**Putative hydroxypyruvate isomerase (Hyi) in Mus musculus**

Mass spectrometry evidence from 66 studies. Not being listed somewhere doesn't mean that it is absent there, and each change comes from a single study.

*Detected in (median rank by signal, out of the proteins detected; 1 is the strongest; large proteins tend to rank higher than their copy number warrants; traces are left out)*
urine | #310 of 2000 (1 study)
pancreatic islets | #830 of 4100 (2 studies, 740 to 910)
podocytes | #1500 of 7400 (1 study)
mammary xenograft tumor (Homo sapiens with Mus musculus) | #1800 of 8100 (1 study)
renal proximal tubule cells | #960 of 2000 (1 study)
RAW264.7 cells | #1700 of 5300 (3 studies, 960 to 2200)
gonadal adipose tissue | #1900 of 6400 (1 study)
subcutaneous white adipose tissue | #1900 of 6100 (1 study)
N9 microglia | #2100 of 6300 (1 study)
glomerulus | #2300 of 7400 (2 studies, 2000 to 2500)
lung | #1900 of 5000 (7 studies, 450 to 3800)
C2C12 myotubes | #1700 of 3700 (2 studies, 1600 to 1700)
ear dermis | #1300 of 2000 (1 study)
pancreatic ductal adenocarcinoma xenograft (Homo sapiens with Mus musculus) | #1500 of 2800 (1 study)
C2C12 myoblasts | #1200 of 1700 (1 study)
RAW264.7 cells (Mus musculus with Streptococcus suis) | #1600 of 2800 (1 study)
granulosa cells | #1800 of 3200 (1 study)
neuroblastoma tumor | #2900 of 8200 (2 studies, 2700 to 3100)
oocytes | #1900 of 3700 (1 study)
diaphragm | #2600 of 6100 (1 study)
3T3-L1 adipocytes | #1800 of 3000 (1 study)
B cells | #2100 of 3400 (1 study)
lymph node T cells | #3000 of 7000 (1 study)
skeletal muscle | #2200 of 3600 (1 study)
bone marrow | #2900 of 6200 (1 study)
full-grown oocytes | #2400 of 4200 (1 study)
NIH-3T3 cells | #2600 of 4900 (3 studies, 1700 to 3000)
CD4+ T cells | #3200 of 7100 (2 studies, 2900 to 3400)
lung fibroblasts | #3200 of 7100 (1 study)
back skin | #2300 of 3600 (1 study)
epididymal white adipose tissue | #2600 of 4400 (1 study)
large intestine | #3400 of 7300 (1 study)
frontal cortex | #2700 of 4200 (1 study)
T cells | #2900 of 5100 (2 studies, 1700 to 4100)
small intestine | #3000 of 5200 (1 study)
brain | #3600 of 7400 (3 studies, 1900 to 4300)
Ba/F3 cells | #3100 of 4900 (1 study)
MII oocytes | #3300 of 5200 (2 studies, 3000 to 3600)
Th2 cells | #3900 of 7200 (1 study)
colon (Mus musculus with Citrobacter rodentium) | #3200 of 4700 (1 study)
kidney glomerulus | #4400 of 8800 (1 study)
C2C12 cells | #3700 of 6100 (2 studies, 3200 to 4200)
stomach | #4100 of 7100 (1 study)
late 1-cell embryo | #3500 of 5200 (2 studies)
microglia | #3800 of 6000 (1 study)
J774A.1 cells | #3800 of 5900 (1 study)
intestinal epithelial cells | #4300 of 7300 (1 study)
NSC-34 cells | #4300 of 6300 (1 study)
cerebellum | #4800 of 6900 (1 study)
primary neurons | #5600 of 9200 (1 study)

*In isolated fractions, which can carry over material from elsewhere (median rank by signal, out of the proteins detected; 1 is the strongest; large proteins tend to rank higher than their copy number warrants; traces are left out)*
mesothelial cells, cytosol | #350 of 4200 (1 study)
dental epithelium, nucleus | #380 of 2000 (1 study)

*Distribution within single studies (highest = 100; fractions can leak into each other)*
kidney 100, liver 87, subcutaneous white adipose tissue 52, gonadal adipose tissue 51, down to stomach 17
fractions of 4T1 cells: motile vesicles 100, large extracellular vesicles 46, 2800 g pellet 45, blebbisomes 37, down to small extracellular vesicles 22

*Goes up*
mouse Ba/F3 cells expressing FLT3-ITD with the insertion in the juxtamembrane domain; quizartinib (24 h) vs untreated: 1.5-fold (n=4)
C2C12 mouse myoblast cells; Zbed6 knockout vs wild type: 1.7-fold
C2C12 mouse myoblast cell lysates; Igf2 GGCT motif deletion vs wild type: 2.1-fold
forepaws of mice; RDEB vs wild type, 10 weeks old: 3-fold (n=3)
conditioned medium (secretome) of cultured c-Rel knockout mouse hepatocytes vs conditioned medium (secretome) of cultured wild-type mouse hepatocytes; c-Rel knockout vs wild type, untreated: quantified only in cRel KO control (n=4)
mitochondria isolated from liver of adult C3H/HeJ mice; DEN-induced tumor vs nontumor tissue of DEN-treated mice: 5.4-fold (n=9)

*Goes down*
kidney of adult mice; unilateral ureteral obstruction vs sham operation: 4.2-fold (n=5)
oocyte-like cells (mini-oocytes) induced in culture from mouse embryonic stem cells vs fully grown oocytes collected from ovaries of mice; 4F mini-oocytes (day 21) vs in vivo fully grown oocytes: 9.2-fold (n=3)
oocyte-like cells (mini-oocytes) induced in culture from mouse embryonic stem cells vs fully grown oocytes collected from ovaries of mice; 8F mini-oocytes (day 21) vs in vivo fully grown oocytes: 7.9-fold (n=3)

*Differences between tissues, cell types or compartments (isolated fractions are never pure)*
extracellular vesicles from mouse 4T1 breast cancer cells; MoVes vs small EVs: 5-fold higher (n=3)
extracellular vesicles from mouse 4T1 breast cancer cells; MoVes vs large EVs: 1.9-fold higher (n=3)